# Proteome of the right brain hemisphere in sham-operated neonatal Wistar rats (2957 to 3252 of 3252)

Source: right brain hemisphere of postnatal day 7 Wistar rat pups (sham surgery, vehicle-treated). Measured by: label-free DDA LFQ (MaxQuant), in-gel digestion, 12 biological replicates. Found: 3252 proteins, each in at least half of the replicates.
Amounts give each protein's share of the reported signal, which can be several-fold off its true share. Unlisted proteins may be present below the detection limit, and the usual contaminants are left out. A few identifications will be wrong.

{"id": "XP_008767235.2", "abundance (ppm)": 9.3}
{"id": "NP_445888.1", "abundance (ppm)": 9.3}
{"id": "Lrfn4", "abundance (ppm)": 9.3}
{"id": "XP_038945861.1", "abundance (ppm)": 9.3}
{"id": "XP_017456911.1", "abundance (ppm)": 9.3}
{"id": "XP_006227854.1", "abundance (ppm)": 9.3}
{"id": "XP_038956882.1", "abundance (ppm)": 9.3}
{"id": "Vkorc1l1", "abundance (ppm)": 9.3}
{"id": "XP_038955496.1", "abundance (ppm)": 9.3}
{"id": "NP_114447.2", "abundance (ppm)": 9.2}
{"id": "Ndufa11", "abundance (ppm)": 9.1}
{"id": "XP_006232578.1", "abundance (ppm)": 9.1}
{"id": "NP_001101444.1", "abundance (ppm)": 9.1}
{"id": "NP_001100242.2", "abundance (ppm)": 9.1}
{"id": "XP_006241028.1", "abundance (ppm)": 9.1}
{"id": "XP_008757261.1", "abundance (ppm)": 9.1}
{"id": "NP_001099311.1", "abundance (ppm)": 9}
{"id": "NP_001101214.1", "abundance (ppm)": 9}
{"id": "Slc2a13", "abundance (ppm)": 9}
{"id": "Pank4", "abundance (ppm)": 9}
{"id": "Pkn1", "abundance (ppm)": 8.9}
{"id": "XP_038960539.1", "abundance (ppm)": 8.9}
{"id": "NP_998724.1", "abundance (ppm)": 8.9}
{"id": "XP_038956362.1", "abundance (ppm)": 8.9}
{"id": "NP_001033064.2", "abundance (ppm)": 8.9}
{"id": "Pam", "abundance (ppm)": 8.9}
{"id": "Cbr3", "abundance (ppm)": 8.9}
{"id": "XP_006232142.1", "abundance (ppm)": 8.9}
{"id": "NP_001103964.1", "abundance (ppm)": 8.9}
{"id": "XP_006256922.1", "abundance (ppm)": 8.8}
{"id": "Nqo1", "abundance (ppm)": 8.8}
{"id": "XP_008770543.1", "abundance (ppm)": 8.8}
{"id": "XP_038963551.1", "abundance (ppm)": 8.8}
{"id": "NP_001100003.1", "abundance (ppm)": 8.8}
{"id": "Hcn4", "abundance (ppm)": 8.8}
{"id": "Nolc1", "abundance (ppm)": 8.8}
{"id": "NP_001099994.1", "abundance (ppm)": 8.8}
{"id": "XP_038946413.1", "abundance (ppm)": 8.7}
{"id": "XP_008771630.1", "abundance (ppm)": 8.7}
{"id": "Pcdh8", "abundance (ppm)": 8.7}
{"id": "XP_038959312.1", "abundance (ppm)": 8.7}
{"id": "Nap1l5", "abundance (ppm)": 8.7}
{"id": "XP_038955521.1", "abundance (ppm)": 8.7}
{"id": "XP_038943747.1", "abundance (ppm)": 8.6}
{"id": "XP_038936044.1", "abundance (ppm)": 8.6}
{"id": "Kcna1/Kcna2/Kcna3", "abundance (ppm)": 8.6}
{"id": "XP_006250993.1", "abundance (ppm)": 8.6}
{"id": "NP_001100028.2", "abundance (ppm)": 8.6}
{"id": "XP_038961017.1", "abundance (ppm)": 8.6}
{"id": "Sorl1", "abundance (ppm)": 8.6}
{"id": "Mpp3", "abundance (ppm)": 8.6}
{"id": "NP_001094328.1", "abundance (ppm)": 8.6}
{"id": "XP_006241425.1", "abundance (ppm)": 8.5}
{"id": "Cacna2d3", "abundance (ppm)": 8.5}
{"id": "Prkcd", "abundance (ppm)": 8.5}
{"id": "NP_001102220.1", "abundance (ppm)": 8.5}
{"id": "NP_001102018.1", "abundance (ppm)": 8.5}
{"id": "XP_008768269.1", "abundance (ppm)": 8.5}
{"id": "Psmf1", "abundance (ppm)": 8.5}
{"id": "Brinp2", "abundance (ppm)": 8.4}
{"id": "XP_006238890.1", "abundance (ppm)": 8.4}
{"id": "Atg3", "abundance (ppm)": 8.4}
{"id": "NP_001121656.1", "abundance (ppm)": 8.4}
{"id": "Asic1", "abundance (ppm)": 8.4}
{"id": "Cygb", "abundance (ppm)": 8.3}
{"id": "XP_006256286.1", "abundance (ppm)": 8.3}
{"id": "Trappc13", "abundance (ppm)": 8.3}
{"id": "XP_038965038.1", "abundance (ppm)": 8.3}
{"id": "Arpc1b", "abundance (ppm)": 8.3}
{"id": "Lgals1", "abundance (ppm)": 8.3}
{"id": "XP_008765912.1", "abundance (ppm)": 8.2}
{"id": "Dnajb6", "abundance (ppm)": 8.2}
{"id": "XP_008759717.1", "abundance (ppm)": 8.2}
{"id": "Amdhd2", "abundance (ppm)": 8.2}
{"id": "NP_001129230.2", "abundance (ppm)": 8.2}
{"id": "Brd2", "abundance (ppm)": 8.2}
{"id": "XP_006250837.1", "abundance (ppm)": 8.1}
{"id": "Cald1", "abundance (ppm)": 8.1}
{"id": "XP_233435.5", "abundance (ppm)": 8.1}
{"id": "NP_001014020.2", "abundance (ppm)": 8.1}
{"id": "NP_001128028.1", "abundance (ppm)": 8.1}
{"id": "XP_038960510.1", "abundance (ppm)": 8.1}
{"id": "Gpam", "abundance (ppm)": 8.1}
{"id": "NP_444179.1", "abundance (ppm)": 8.1}
{"id": "NP_647540.1", "abundance (ppm)": 8.1}
{"id": "Chm", "abundance (ppm)": 8}
{"id": "Clpb", "abundance (ppm)": 8}
{"id": "XP_038948903.1", "abundance (ppm)": 8}
{"id": "Chp1", "abundance (ppm)": 8}
{"id": "Ephb6", "abundance (ppm)": 8}
{"id": "XP_006238444.1", "abundance (ppm)": 8}
{"id": "NP_001129276.1", "abundance (ppm)": 7.9}
{"id": "NP_001103835.1", "abundance (ppm)": 7.9}
{"id": "Ddc", "abundance (ppm)": 7.9}
{"id": "Gmppa", "abundance (ppm)": 7.9}
{"id": "Cyld", "abundance (ppm)": 7.9}
{"id": "XP_038954132.1", "abundance (ppm)": 7.9}
{"id": "Ctbp2", "abundance (ppm)": 7.9}
{"id": "XP_003748808.1", "abundance (ppm)": 7.9}
{"id": "Mt-nd4", "abundance (ppm)": 7.9}
{"id": "XP_038958168.1", "abundance (ppm)": 7.9}
{"id": "NP_446110.1", "abundance (ppm)": 7.8}
{"id": "Ppp1r14b", "abundance (ppm)": 7.8}
{"id": "Stx8", "abundance (ppm)": 7.8}
{"id": "Araf", "abundance (ppm)": 7.8}
{"id": "Iqsec3", "abundance (ppm)": 7.8}
{"id": "Fmo1", "abundance (ppm)": 7.8}
{"id": "XP_006232703.1", "abundance (ppm)": 7.8}
{"id": "Stx5", "abundance (ppm)": 7.8}
{"id": "NP_001101929.1", "abundance (ppm)": 7.7}
{"id": "XP_006239898.2", "abundance (ppm)": 7.7}
{"id": "Slc6a7", "abundance (ppm)": 7.7}
{"id": "Rps21", "abundance (ppm)": 7.7}
{"id": "NP_001102103.1", "abundance (ppm)": 7.7}
{"id": "XP_006237994.1", "abundance (ppm)": 7.7}
{"id": "NP_001070998.1", "abundance (ppm)": 7.7}
{"id": "XP_038965826.1", "abundance (ppm)": 7.6}
{"id": "XP_038958768.1", "abundance (ppm)": 7.5}
{"id": "Kcnj10", "abundance (ppm)": 7.5}
{"id": "XP_038940606.1", "abundance (ppm)": 7.5}
{"id": "Ca8", "abundance (ppm)": 7.5}
{"id": "XP_038967539.1", "abundance (ppm)": 7.4}
{"id": "NP_001006998.1", "abundance (ppm)": 7.4}
{"id": "Aga", "abundance (ppm)": 7.4}
{"id": "XP_006246042.1", "abundance (ppm)": 7.3}
{"id": "Acads", "abundance (ppm)": 7.3}
{"id": "XP_006243145.1", "abundance (ppm)": 7.3}
{"id": "NP_001101355.1", "abundance (ppm)": 7.3}
{"id": "NP_037243.2", "abundance (ppm)": 7.3}
{"id": "XP_008769001.2", "abundance (ppm)": 7.2}
{"id": "Pomgnt2", "abundance (ppm)": 7.2}
{"id": "Bcat2", "abundance (ppm)": 7.2}
{"id": "Poglut1", "abundance (ppm)": 7}
{"id": "Mgrn1", "abundance (ppm)": 7}
{"id": "XP_017448089.1", "abundance (ppm)": 7}
{"id": "XP_006240059.1", "abundance (ppm)": 6.9}
{"id": "Arf6", "abundance (ppm)": 6.9}
{"id": "Ugt8", "abundance (ppm)": 6.9}
{"id": "Ngly1", "abundance (ppm)": 6.8}
{"id": "XP_017444475.2", "abundance (ppm)": 6.8}
{"id": "XP_038965980.1", "abundance (ppm)": 6.7}
{"id": "XP_038965677.1", "abundance (ppm)": 6.7}
{"id": "XP_006229945.1", "abundance (ppm)": 6.7}
{"id": "Anapc5", "abundance (ppm)": 6.7}
{"id": "Aldh16a1", "abundance (ppm)": 6.6}
{"id": "XP_017448598.2", "abundance (ppm)": 6.6}
{"id": "NP_001101287.3", "abundance (ppm)": 6.5}
{"id": "XP_038942216.1", "abundance (ppm)": 6.5}
{"id": "Ubtf", "abundance (ppm)": 6.5}
{"id": "XP_006236721.1", "abundance (ppm)": 6.5}
{"id": "Tagln", "abundance (ppm)": 6.5}
{"id": "NP_001120773.1", "abundance (ppm)": 6.5}
{"id": "NP_001128249.1", "abundance (ppm)": 6.5}
{"id": "NP_001100690.1", "abundance (ppm)": 6.4}
{"id": "XP_342676.4", "abundance (ppm)": 6.4}
{"id": "Plcl1", "abundance (ppm)": 6.4}
{"id": "NP_001182206.1", "abundance (ppm)": 6.4}
{"id": "D2hgdh", "abundance (ppm)": 6.4}
{"id": "XP_006235513.1", "abundance (ppm)": 6.4}
{"id": "XP_573060.3", "abundance (ppm)": 6.4}
{"id": "Mfge8", "abundance (ppm)": 6.3}
{"id": "NP_001099304.1", "abundance (ppm)": 6.3}
{"id": "NP_001166978.1", "abundance (ppm)": 6.3}
{"id": "XP_006251987.1", "abundance (ppm)": 6.3}
{"id": "XP_038954796.1", "abundance (ppm)": 6.1}
{"id": "Mmgt1", "abundance (ppm)": 6.1}
{"id": "XP_038958188.1", "abundance (ppm)": 6.1}
{"id": "Ufm1", "abundance (ppm)": 6.1}
{"id": "XP_038948124.1", "abundance (ppm)": 6}
{"id": "Shank1", "abundance (ppm)": 6}
{"id": "Prkaa2", "abundance (ppm)": 6}
{"id": "XP_038964215.1", "abundance (ppm)": 6}
{"id": "XP_017452603.1", "abundance (ppm)": 5.9}
{"id": "Rida", "abundance (ppm)": 5.9}
{"id": "NP_001101912.1", "abundance (ppm)": 5.9}
{"id": "Sbds", "abundance (ppm)": 5.8}
{"id": "Nras", "abundance (ppm)": 5.8}
{"id": "Spryd4", "abundance (ppm)": 5.8}
{"id": "Chtop", "abundance (ppm)": 5.8}
{"id": "Tmem11", "abundance (ppm)": 5.7}
{"id": "Emc10", "abundance (ppm)": 5.7}
{"id": "Pofut1", "abundance (ppm)": 5.7}
{"id": "Pdcd4", "abundance (ppm)": 5.7}
{"id": "XP_017455072.1", "abundance (ppm)": 5.7}
{"id": "Nek7", "abundance (ppm)": 5.6}
{"id": "NP_001178573.1", "abundance (ppm)": 5.6}
{"id": "XP_038963595.1", "abundance (ppm)": 5.6}
{"id": "Kcnma1", "abundance (ppm)": 5.6}
{"id": "NP_001032867.2", "abundance (ppm)": 5.6}
{"id": "NP_114177.2", "abundance (ppm)": 5.6}
{"id": "XP_006235890.2", "abundance (ppm)": 5.6}
{"id": "Tp53i11", "abundance (ppm)": 5.6}
{"id": "Sart1", "abundance (ppm)": 5.5}
{"id": "Igsf21", "abundance (ppm)": 5.5}
{"id": "NP_001132978.1", "abundance (ppm)": 5.4}
{"id": "XP_038954087.1", "abundance (ppm)": 5.4}
{"id": "Fntb", "abundance (ppm)": 5.4}
{"id": "Spats2l", "abundance (ppm)": 5.4}
{"id": "XP_574677.2", "abundance (ppm)": 5.3}
{"id": "Lztfl1", "abundance (ppm)": 5.2}
{"id": "XP_017454693.1", "abundance (ppm)": 5.2}
{"id": "Mt-nd1", "abundance (ppm)": 5.2}
{"id": "XP_006254267.1", "abundance (ppm)": 5.2}
{"id": "NP_445959.1", "abundance (ppm)": 5.2}
{"id": "NP_001005898.3", "abundance (ppm)": 5.2}
{"id": "NP_446418.1", "abundance (ppm)": 5.1}
{"id": "Plrg1", "abundance (ppm)": 5.1}
{"id": "XP_343996.5", "abundance (ppm)": 5.1}
{"id": "XP_006256698.1", "abundance (ppm)": 5.1}
{"id": "Als2", "abundance (ppm)": 5.1}
{"id": "Rgs12", "abundance (ppm)": 5.1}
{"id": "Tmed2", "abundance (ppm)": 5}
{"id": "Slc4a7", "abundance (ppm)": 5}
{"id": "XP_006251025.1", "abundance (ppm)": 5}
{"id": "Cacnb3", "abundance (ppm)": 5}
{"id": "NP_001101381.1", "abundance (ppm)": 5}
{"id": "XP_006229728.1", "abundance (ppm)": 5}
{"id": "XP_038940460.1", "abundance (ppm)": 4.9}
{"id": "XP_017444939.1", "abundance (ppm)": 4.9}
{"id": "NP_001178561.1", "abundance (ppm)": 4.9}
{"id": "XP_008759146.1", "abundance (ppm)": 4.9}
{"id": "Retreg2", "abundance (ppm)": 4.9}
{"id": "XP_227459.1", "abundance (ppm)": 4.8}
{"id": "NP_001121045.1", "abundance (ppm)": 4.8}
{"id": "Pacc1", "abundance (ppm)": 4.7}
{"id": "NP_001102973.1", "abundance (ppm)": 4.7}
{"id": "Uqcrq", "abundance (ppm)": 4.7}
{"id": "Tmem214", "abundance (ppm)": 4.7}
{"id": "NP_001020582.1", "abundance (ppm)": 4.7}
{"id": "NP_001012075.1", "abundance (ppm)": 4.6}
{"id": "XP_038942110.1", "abundance (ppm)": 4.6}
{"id": "Ccdc51", "abundance (ppm)": 4.6}
{"id": "XP_038958506.1", "abundance (ppm)": 4.6}
{"id": "Ctsl", "abundance (ppm)": 4.5}
{"id": "Msmo1", "abundance (ppm)": 4.5}
{"id": "Dagla", "abundance (ppm)": 4.5}
{"id": "NP_001178762.1", "abundance (ppm)": 4.5}
{"id": "XP_006251506.1", "abundance (ppm)": 4.5}
{"id": "XP_038948156.1", "abundance (ppm)": 4.4}
{"id": "Gys1", "abundance (ppm)": 4.4}
{"id": "NP_001127988.1", "abundance (ppm)": 4.4}
{"id": "Cntnap1", "abundance (ppm)": 4.4}
{"id": "NP_001094031.1", "abundance (ppm)": 4.4}
{"id": "NP_001099593.2", "abundance (ppm)": 4.4}
{"id": "NP_001163933.1", "abundance (ppm)": 4.3}
{"id": "Cacnb1", "abundance (ppm)": 4.3}
{"id": "NP_997631.2", "abundance (ppm)": 4.2}
{"id": "XP_038938222.1", "abundance (ppm)": 4.2}
{"id": "XP_038969349.1", "abundance (ppm)": 4.2}
{"id": "NP_775141.2", "abundance (ppm)": 4.2}
{"id": "Galns", "abundance (ppm)": 4.1}
{"id": "NP_001099918.1", "abundance (ppm)": 4.1}
{"id": "Apbb1", "abundance (ppm)": 4.1}
{"id": "XP_038947830.1", "abundance (ppm)": 4}
{"id": "Mrc2", "abundance (ppm)": 3.9}
{"id": "NP_001009290.1", "abundance (ppm)": 3.9}
{"id": "XP_578575.2", "abundance (ppm)": 3.9}
{"id": "Akap8", "abundance (ppm)": 3.9}
{"id": "Serpina3l", "abundance (ppm)": 3.8}
{"id": "Babam2", "abundance (ppm)": 3.8}
{"id": "XP_038968232.1", "abundance (ppm)": 3.7}
{"id": "Ufsp2", "abundance (ppm)": 3.7}
{"id": "Fgf12/Fgf14", "abundance (ppm)": 3.7}
{"id": "XP_006238401.1", "abundance (ppm)": 3.7}
{"id": "NP_001094019.1", "abundance (ppm)": 3.7}
{"id": "Wdr91", "abundance (ppm)": 3.7}
{"id": "Mcts1", "abundance (ppm)": 3.6}
{"id": "Slc16a7", "abundance (ppm)": 3.6}
{"id": "Cyp7b1", "abundance (ppm)": 3.5}
{"id": "XP_038965890.1", "abundance (ppm)": 3.5}
{"id": "Ptpn9", "abundance (ppm)": 3.5}
{"id": "XP_038962452.1", "abundance (ppm)": 3.5}
{"id": "Serpinb1a", "abundance (ppm)": 3.5}
{"id": "Gstt2", "abundance (ppm)": 3.4}
{"id": "Tmem106b", "abundance (ppm)": 3.4}
{"id": "XP_002727807.1", "abundance (ppm)": 3.4}
{"id": "NP_001101808.2", "abundance (ppm)": 3.4}
{"id": "NP_001020872.1", "abundance (ppm)": 3.2}
{"id": "Npl", "abundance (ppm)": 3.2}
{"id": "XP_006252058.1", "abundance (ppm)": 3.1}
{"id": "Timm9", "abundance (ppm)": 3}
{"id": "XP_002729917.1", "abundance (ppm)": 3}
{"id": "Olfm2", "abundance (ppm)": 2.9}
{"id": "Cd59", "abundance (ppm)": 2.9}
{"id": "NP_001182405.1", "abundance (ppm)": 2.8}
{"id": "Mvp", "abundance (ppm)": 2.8}
{"id": "XP_038957385.1", "abundance (ppm)": 2.8}
{"id": "Q4G008", "abundance (ppm)": 2.4}
{"id": "Lonp2", "abundance (ppm)": 2.3}
{"id": "XP_006248216.1", "abundance (ppm)": 2.3}
{"id": "XP_003750217.1", "abundance (ppm)": 2.3}
{"id": "Dad1", "abundance (ppm)": 2.3}
{"id": "NP_001099241.1", "abundance (ppm)": 2.2}
{"id": "Gja1", "abundance (ppm)": 2.1}
{"id": "F8a1", "abundance (ppm)": 1.9}
{"id": "NP_445909.2", "abundance (ppm)": 1.8}